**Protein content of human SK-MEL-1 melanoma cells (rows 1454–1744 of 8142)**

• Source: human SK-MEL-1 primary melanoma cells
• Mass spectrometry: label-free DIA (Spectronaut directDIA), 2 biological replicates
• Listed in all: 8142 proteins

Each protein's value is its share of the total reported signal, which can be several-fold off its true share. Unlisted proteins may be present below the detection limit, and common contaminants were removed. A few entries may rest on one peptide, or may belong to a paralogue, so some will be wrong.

| Gene | Protein | Abundance (%) |
| --- | --- | --- |
| BRIP1 | Fanconi anemia group J protein | 0.012 |
| NDUFA13 | NADH dehydrogenase [ubiquinone] 1 alpha subcomplex subunit 13 | 0.012 |
| SUGT1 | Protein SGT1 homolog | 0.012 |
| ACOT9 | Acyl-coenzyme A thioesterase 9, mitochondrial | 0.012 |
| OSBP | Oxysterol-binding protein 1 | 0.012 |
| MT2A | Metallothionein-2 | 0.012 |
| NAE1 | NEDD8-activating enzyme E1 regulatory subunit | 0.012 |
| TFAM | Transcription factor A, mitochondrial | 0.012 |
| DCTN1 | Dynactin subunit 1 | 0.012 |
| PUS1 | Pseudouridylate synthase 1 homolog | 0.012 |
| DYNLL1 | Dynein light chain 1, cytoplasmic | 0.012 |
| PTPA | Serine/threonine-protein phosphatase 2A activator | 0.012 |
| TMX1 | Thioredoxin-related transmembrane protein 1 | 0.012 |
| SRP72 | Signal recognition particle subunit SRP72 | 0.012 |
| SKIC8 | Superkiller complex protein 8 | 0.012 |
| AACS | Acetoacetyl-CoA synthetase | 0.012 |
| ADAR | Double-stranded RNA-specific adenosine deaminase | 0.012 |
| SEC23A | Protein transport protein Sec23A | 0.012 |
| OGFR | Opioid growth factor receptor | 0.012 |
| CPD | Carboxypeptidase D | 0.012 |
| SRM | Spermidine synthase | 0.012 |
| CLTB | Clathrin light chain B | 0.012 |
| CHPF | Chondroitin sulfate synthase 2 | 0.012 |
| TMED4 | Transmembrane emp24 domain-containing protein 4 | 0.012 |
| RFC3 | Replication factor C subunit 3 | 0.012 |
| HMGB3 | High mobility group protein B3 | 0.012 |
| PEA15 | Astrocytic phosphoprotein PEA-15 | 0.012 |
| SNX5 | Sorting nexin-5 | 0.012 |
| LARP1 | La-related protein 1 | 0.012 |
| UCHL5 | Ubiquitin carboxyl-terminal hydrolase isozyme L5 | 0.012 |
| EPB41L2 | Band 4.1-like protein 2 | 0.012 |
| EIF2B1 | Translation initiation factor eIF2B subunit alpha | 0.012 |
| UBE4B | Ubiquitin conjugation factor E4 B | 0.012 |
| TRMT10C | tRNA methyltransferase 10 homolog C | 0.012 |
| PIN1 | Peptidyl-prolyl cis-trans isomerase NIMA-interacting 1 | 0.012 |
| NHP2 | H/ACA ribonucleoprotein complex subunit 2 | 0.012 |
| GLUL | Glutamine synthetase | 0.012 |
| ENDOD1 | Endonuclease domain-containing 1 protein | 0.012 |
| MYEF2 | Myelin expression factor 2 | 0.012 |
| KTN1 | Kinectin | 0.012 |
| POLR2E | DNA-directed RNA polymerases I, II, and III subunit RPABC1 | 0.012 |
| DNPEP | Aspartyl aminopeptidase | 0.012 |
| ARHGEF1 | Rho guanine nucleotide exchange factor 1 | 0.012 |
| ANKRD17 | Ankyrin repeat domain-containing protein 17 | 0.012 |
| ABCE1 | ATP-binding cassette sub-family E member 1 | 0.012 |
| FIP1L1 | Pre-mRNA 3'-end-processing factor FIP1 | 0.012 |
| ACACA | Acetyl-CoA carboxylase 1 | 0.012 |
| DARS2 | Aspartate--tRNA ligase, mitochondrial | 0.012 |
| NDUFB6 | NADH dehydrogenase [ubiquinone] 1 beta subcomplex subunit 6 | 0.012 |
| KPNA1 | Importin subunit alpha-5 | 0.012 |
| DDX19A | ATP-dependent RNA helicase DDX19A | 0.012 |
| HTT | Huntingtin | 0.012 |
| MRE11 | Double-strand break repair protein MRE11 | 0.012 |
| SPIN1 | Spindlin-1 | 0.012 |
| DNAJC13 | DnaJ homolog subfamily C member 13 | 0.012 |
| DDX21 | Nucleolar RNA helicase 2 | 0.012 |
| SLC25A1 | Tricarboxylate transport protein, mitochondrial | 0.012 |
| DHCR7 | 7-dehydrocholesterol reductase | 0.012 |
| NDRG3 | Protein NDRG3 | 0.012 |
| BOP1 | Ribosome biogenesis protein BOP1 | 0.012 |
| UAP1L1 | UDP-N-acetylhexosamine pyrophosphorylase-like protein 1 | 0.012 |
| ASB6 | Ankyrin repeat and SOCS box protein 6 | 0.012 |
| SARS1 | Serine--tRNA ligase, cytoplasmic | 0.012 |
| TMEM97 | Sigma intracellular receptor 2 | 0.012 |
| PSMD4 | 26S proteasome non-ATPase regulatory subunit 4 | 0.012 |
| REXO2 | Oligoribonuclease, mitochondrial | 0.012 |
| SNRPD1 | Small nuclear ribonucleoprotein Sm D1 | 0.012 |
| RBBP7 | Histone-binding protein RBBP7 | 0.012 |
| GIT1 | ARF GTPase-activating protein GIT1 | 0.012 |
| COPS6 | COP9 signalosome complex subunit 6 | 0.012 |
| NDUFB1 | NADH dehydrogenase [ubiquinone] 1 beta subcomplex subunit 1 | 0.012 |
| PDXK | Pyridoxal kinase | 0.012 |
| CLUH | Clustered mitochondria protein homolog | 0.012 |
| ANKH | Mineralization regulator ANKH | 0.012 |
| UBL4A | Ubiquitin-like protein 4A | 0.012 |
| LYAR | Cell growth-regulating nucleolar protein | 0.012 |
| PDE12 | 2',5'-phosphodiesterase 12 | 0.012 |
| PLPBP | Pyridoxal phosphate homeostasis protein | 0.012 |
| EEF1E1 | Eukaryotic translation elongation factor 1 epsilon-1 | 0.012 |
| CNTN4 | Contactin-4 | 0.012 |
| NAT10 | RNA cytidine acetyltransferase | 0.012 |
| EMD | Emerin | 0.012 |
| CTNND1 | Catenin delta-1 | 0.012 |
| PARVA | Alpha-parvin | 0.012 |
| MRPL13 | Large ribosomal subunit protein uL13m | 0.012 |
| RBM25 | RNA-binding protein 25 | 0.012 |
| TUBB2B | Tubulin beta-2B chain | 0.012 |
| MRPS28 | Small ribosomal subunit protein bS1m | 0.012 |
| RAB38 | Ras-related protein Rab-38 | 0.012 |
| CLCN7 | H(+)/Cl(-) exchange transporter 7 | 0.012 |
| PI4K2A | Phosphatidylinositol 4-kinase type 2-alpha | 0.012 |
| LAMTOR2 | Ragulator complex protein LAMTOR2 | 0.012 |
| NOP56 | Nucleolar protein 56 | 0.012 |
| IVD | Isovaleryl-CoA dehydrogenase, mitochondrial | 0.012 |
| NCSTN | Nicastrin | 0.012 |
| AGPS | Alkyldihydroxyacetonephosphate synthase, peroxisomal | 0.012 |
| AK6 | Adenylate kinase isoenzyme 6 | 0.012 |
| SNAP29 | Synaptosomal-associated protein 29 | 0.012 |
| SF3B4 | Splicing factor 3B subunit 4 | 0.012 |
| TM9SF4 | Transmembrane 9 superfamily member 4 | 0.012 |
| MRPL53 | Large ribosomal subunit protein mL53 | 0.012 |
| MT-ATP8 | ATP synthase F(0) complex subunit 8 | 0.012 |
| BLM | RecQ-like DNA helicase BLM | 0.012 |
| UROD | Uroporphyrinogen decarboxylase | 0.012 |
| LPP | Lipoma-preferred partner | 0.012 |
| GLRX | Glutaredoxin-1 | 0.012 |
| SNX2 | Sorting nexin-2 | 0.011 |
| GHITM | Growth hormone-inducible transmembrane protein | 0.011 |
| TANGO2 | Transport and Golgi organization protein 2 homolog | 0.011 |
| ARL8B | ADP-ribosylation factor-like protein 8B | 0.011 |
| WDR12 | Ribosome biogenesis protein WDR12 | 0.011 |
| DDX18 | ATP-dependent RNA helicase DDX18 | 0.011 |
| MPC2 | Mitochondrial pyruvate carrier 2 | 0.011 |
| IDE | Insulin-degrading enzyme | 0.011 |
| PYGB | Glycogen phosphorylase, brain form | 0.011 |
| HMGB2 | High mobility group protein B2 | 0.011 |
| RAB5C | Ras-related protein Rab-5C | 0.011 |
| PRKAR2A | cAMP-dependent protein kinase type II-alpha regulatory subunit | 0.011 |
| COPS3 | COP9 signalosome complex subunit 3 | 0.011 |
| BID | BH3-interacting domain death agonist | 0.011 |
| PPFIBP1 | Liprin-beta-1 | 0.011 |
| ACOT13 | Acyl-coenzyme A thioesterase 13 | 0.011 |
| WDR26 | WD repeat-containing protein 26 | 0.011 |
| SYNGR2 | Synaptogyrin-2 | 0.011 |
| RNF114 | E3 ubiquitin-protein ligase RNF114 | 0.011 |
| IPO9 | Importin-9 | 0.011 |
| NME2P1 | Putative nucleoside diphosphate kinase | 0.011 |
| RMDN3 | Regulator of microtubule dynamics protein 3 | 0.011 |
| TWF2 | Twinfilin-2 | 0.011 |
| FKBP5 | Peptidyl-prolyl cis-trans isomerase FKBP5 | 0.011 |
| HMGN1 | Non-histone chromosomal protein HMG-14 | 0.011 |
| VPS52 | Vacuolar protein sorting-associated protein 52 homolog | 0.011 |
| APOBEC3C | DNA dC->dU-editing enzyme APOBEC-3C | 0.011 |
| CMC1 | COX assembly mitochondrial protein homolog | 0.011 |
| HCFC1 | Host cell factor 1 | 0.011 |
| SNX6 | Sorting nexin-6 | 0.011 |
| NUDCD2 | NudC domain-containing protein 2 | 0.011 |
| GADD45GIP1 | Large ribosomal subunit protein mL64 | 0.011 |
| PSAT1 | Phosphoserine aminotransferase | 0.011 |
| SP140L | Nuclear body protein SP140-like protein | 0.011 |
| MTHFS | 5-formyltetrahydrofolate cyclo-ligase | 0.011 |
| TBC1D4 | TBC1 domain family member 4 | 0.011 |
| EBNA1BP2 | Probable rRNA-processing protein EBP2 | 0.011 |
| SNW1 | SNW domain-containing protein 1 | 0.011 |
| DNAJC11 | DnaJ homolog subfamily C member 11 | 0.011 |
| EHD1 | EH domain-containing protein 1 | 0.011 |
| SYNM | Synemin | 0.011 |
| MRPS5 | Small ribosomal subunit protein uS5m | 0.011 |
| UBE3C | Ubiquitin-protein ligase E3C | 0.011 |
| DCTN3 | Dynactin subunit 3 | 0.011 |
| FAR1 | Fatty acyl-CoA reductase 1 | 0.011 |
| VPS29 | Vacuolar protein sorting-associated protein 29 | 0.011 |
| NRAS | GTPase NRas | 0.011 |
| NOP2 | 28S rRNA (cytosine(4447)-C(5))-methyltransferase | 0.011 |
| ATXN2L | Ataxin-2-like protein | 0.011 |
| PCNX3 | Pecanex-like protein 3 | 0.011 |
| BCAS2 | Pre-mRNA-splicing factor SPF27 | 0.011 |
| PFDN5 | Prefoldin subunit 5 | 0.011 |
| XPC | DNA repair protein complementing XP-C cells | 0.011 |
| MAD2L1 | Mitotic spindle assembly checkpoint protein MAD2A | 0.011 |
| YTHDF3 | YTH domain-containing family protein 3 | 0.011 |
| GPD1L | Glycerol-3-phosphate dehydrogenase 1-like protein | 0.011 |
| MITF | Microphthalmia-associated transcription factor | 0.011 |
| CAPN2 | Calpain-2 catalytic subunit | 0.011 |
| FAM210B | Protein FAM210B, mitochondrial | 0.011 |
| WBP11 | WW domain-binding protein 11 | 0.011 |
| DNAJC9 | DnaJ homolog subfamily C member 9 | 0.011 |
| HIP1R | Huntingtin-interacting protein 1-related protein | 0.011 |
| BZW2 | eIF5-mimic protein 1 | 0.011 |
| LMAN1 | Protein ERGIC-53 | 0.011 |
| PES1 | Pescadillo homolog | 0.011 |
| GMPPA | Mannose-1-phosphate guanylyltransferase regulatory subunit alpha | 0.011 |
| GAR1 | H/ACA ribonucleoprotein complex subunit 1 | 0.011 |
| UBE2Z | Ubiquitin-conjugating enzyme E2 Z | 0.011 |
| CDC5L | Cell division cycle 5-like protein | 0.011 |
| USP7 | Ubiquitin carboxyl-terminal hydrolase 7 | 0.011 |
| MPDU1 | Mannose-P-dolichol utilization defect 1 protein | 0.011 |
| TIMM9 | Mitochondrial import inner membrane translocase subunit Tim9 | 0.011 |
| BAX | Apoptosis regulator BAX | 0.011 |
| MRPS27 | Small ribosomal subunit protein mS27 | 0.011 |
| NHLRC2 | NHL repeat-containing protein 2 | 0.011 |
| HSPA4L | Heat shock 70 kDa protein 4L | 0.011 |
| PMEL | Melanocyte protein PMEL | 0.011 |
| VCL | Vinculin | 0.011 |
| MRPL21 | Large ribosomal subunit protein bL21m | 0.011 |
| HIBCH | 3-hydroxyisobutyryl-CoA hydrolase, mitochondrial | 0.011 |
| ARF5 | ADP-ribosylation factor 5 | 0.011 |
| RPA3 | Replication protein A 14 kDa subunit | 0.011 |
| AP1S2 | AP-1 complex subunit sigma-2 | 0.011 |
| FRMD4A | FERM domain-containing protein 4A | 0.011 |
| AGTRAP | Type-1 angiotensin II receptor-associated protein | 0.011 |
| DFFA | DNA fragmentation factor subunit alpha | 0.011 |
| GPR143 | G-protein coupled receptor 143 | 0.011 |
| ITGAV | Integrin alpha-V | 0.011 |
| ARHGEF2 | Rho guanine nucleotide exchange factor 2 | 0.011 |
| RPL36AL | Ribosomal protein eL42-like | 0.011 |
| SMAD3 | Mothers against decapentaplegic homolog 3 | 0.011 |
| KLC2 | Kinesin light chain 2 | 0.011 |
| RFC5 | Replication factor C subunit 5 | 0.011 |
| MYO18A | Unconventional myosin-XVIIIa | 0.011 |
| PELP1 | Proline-, glutamic acid- and leucine-rich protein 1 | 0.01 |
| ABCD1 | ATP-binding cassette sub-family D member 1 | 0.01 |
| RDH13 | Retinol dehydrogenase 13 | 0.01 |
| SUMO2 | Small ubiquitin-related modifier 2 | 0.01 |
| CMAS | N-acylneuraminate cytidylyltransferase | 0.01 |
| IWS1 | Protein IWS1 homolog | 0.01 |
| TSNAX | Translin-associated protein X | 0.01 |
| HEBP2 | Heme-binding protein 2 | 0.01 |
| TSPO | Translocator protein | 0.01 |
| RHOG | Rho-related GTP-binding protein RhoG | 0.01 |
| PRPF6 | Pre-mRNA-processing factor 6 | 0.01 |
| NDE1 | Nuclear distribution protein nudE homolog 1 | 0.01 |
| ACADSB | Short/branched chain specific acyl-CoA dehydrogenase, mitochondrial | 0.01 |
| ARL6IP4 | ADP-ribosylation factor-like protein 6-interacting protein 4 | 0.01 |
| MAPK3 | Mitogen-activated protein kinase 3 | 0.01 |
| SNRPC | U1 small nuclear ribonucleoprotein C | 0.01 |
| SKIC2 | Superkiller complex protein 2 | 0.01 |
| FAM3C | Protein FAM3C | 0.01 |
| PRCP | Lysosomal Pro-X carboxypeptidase | 0.01 |
| MRPL24 | Large ribosomal subunit protein uL24m | 0.01 |
| NECAP1 | Adaptin ear-binding coat-associated protein 1 | 0.01 |
| MRPL45 | Large ribosomal subunit protein mL45 | 0.01 |
| CCDC124 | Coiled-coil domain-containing protein 124 | 0.01 |
| TOM1 | Target of Myb1 membrane trafficking protein | 0.01 |
| ADSL | Adenylosuccinate lyase | 0.01 |
| TMEM126A | Transmembrane protein 126A | 0.01 |
| CDKN1C | Cyclin-dependent kinase inhibitor 1C | 0.01 |
| POLR2F | DNA-directed RNA polymerases I, II, and III subunit RPABC2 | 0.01 |
| FAF1 | FAS-associated factor 1 | 0.01 |
| DDX47 | Probable ATP-dependent RNA helicase DDX47 | 0.01 |
| SARS2 | Serine--tRNA ligase, mitochondrial | 0.01 |
| ACAD9 | Complex I assembly factor ACAD9, mitochondrial | 0.01 |
| NDUFB2 | NADH dehydrogenase [ubiquinone] 1 beta subcomplex subunit 2, mitochondrial | 0.01 |
| XPO7 | Exportin-7 | 0.01 |
| RRM2B | Ribonucleoside-diphosphate reductase subunit M2 B | 0.01 |
| RPE | Ribulose-phosphate 3-epimerase | 0.01 |
| MRPL37 | Large ribosomal subunit protein mL37 | 0.01 |
| MRPL46 | Large ribosomal subunit protein mL46 | 0.01 |
| PHC2 | Polyhomeotic-like protein 2 | 0.01 |
| C11orf98 | Uncharacterized protein C11orf98 | 0.01 |
| OR11A1 | Olfactory receptor 11A1 | 0.01 |
| EMC1 | ER membrane protein complex subunit 1 | 0.01 |
| RBM3 | RNA-binding protein 3 | 0.01 |
| ARL2 | ADP-ribosylation factor-like protein 2 | 0.01 |
| SH3GLB1 | Endophilin-B1 | 0.01 |
| XRCC1 | DNA repair protein XRCC1 | 0.01 |
| CTNNBIP1 | Beta-catenin-interacting protein 1 | 0.01 |
| USP15 | Ubiquitin carboxyl-terminal hydrolase 15 | 0.01 |
| STUB1 | E3 ubiquitin-protein ligase CHIP | 0.01 |
| GOLGA4 | Golgin subfamily A member 4 | 0.01 |
| TRAPPC3 | Trafficking protein particle complex subunit 3 | 0.01 |
| XRN2 | 5'-3' exoribonuclease 2 | 0.01 |
| MRPL19 | Large ribosomal subunit protein bL19m | 0.01 |
| SCAMP4 | Secretory carrier-associated membrane protein 4 | 0.01 |
| BAG2 | BAG family molecular chaperone regulator 2 | 0.01 |
| FTSJ3 | pre-rRNA 2'-O-ribose RNA methyltransferase FTSJ3 | 0.01 |
| DDX43 | Probable ATP-dependent RNA helicase DDX43 | 0.01 |
| UFM1 | Ubiquitin-fold modifier 1 | 0.01 |
| RTCA | RNA 3'-terminal phosphate cyclase | 0.01 |
| RPA2 | Replication protein A 32 kDa subunit | 0.01 |
| GRHPR | Glyoxylate reductase/hydroxypyruvate reductase | 0.01 |
| COPS2 | COP9 signalosome complex subunit 2 | 0.01 |
| RAB3GAP1 | Rab3 GTPase-activating protein catalytic subunit | 0.01 |
| SEC61A1 | Protein transport protein Sec61 subunit alpha isoform 1 | 0.01 |
| ADD3 | Gamma-adducin | 0.01 |
| SPCS3 | Signal peptidase complex subunit 3 | 0.01 |
| LAMTOR5 | Ragulator complex protein LAMTOR5 | 0.01 |
| UBA6 | Ubiquitin-like modifier-activating enzyme 6 | 0.01 |
| TMEM167A | Protein kish-A | 0.01 |
| GAK | Cyclin-G-associated kinase | 0.01 |
| RBM17 | Splicing factor 45 | 0.01 |
| GGCT | Gamma-glutamylcyclotransferase | 0.01 |
| CLPTM1 | Putative lipid scramblase CLPTM1 | 0.01 |
| SLC25A12 | Electrogenic aspartate/glutamate antiporter SLC25A12, mitochondrial | 0.01 |
| CNPY2 | Protein canopy homolog 2 | 0.01 |
| RPS27 | Small ribosomal subunit protein eS27 | 0.01 |
| RBM10 | RNA-binding protein 10 | 0.01 |
| SCAMP3 | Secretory carrier-associated membrane protein 3 | 0.01 |
| PRPF40A | Pre-mRNA-processing factor 40 homolog A | 0.01 |
| FAF2 | FAS-associated factor 2 | 0.01 |
| ZNF326 | DBIRD complex subunit ZNF326 | 0.01 |
| PRPF31 | U4/U6 small nuclear ribonucleoprotein Prp31 | 0.01 |
| SYAP1 | Synapse-associated protein 1 | 0.01 |
| HP1BP3 | Heterochromatin protein 1-binding protein 3 | 0.01 |
| DCK | Deoxycytidine kinase | 0.01 |
| HEATR1 | HEAT repeat-containing protein 1 | 0.01 |
| ZPR1 | Zinc finger protein ZPR1 | 0.01 |
| MRPL18 | Large ribosomal subunit protein uL18m | 0.0099 |
| VPS28 | Vacuolar protein sorting-associated protein 28 homolog | 0.0099 |
| MRPL47 | Large ribosomal subunit protein uL29m | 0.0099 |
| SHPRH | E3 ubiquitin-protein ligase SHPRH | 0.0099 |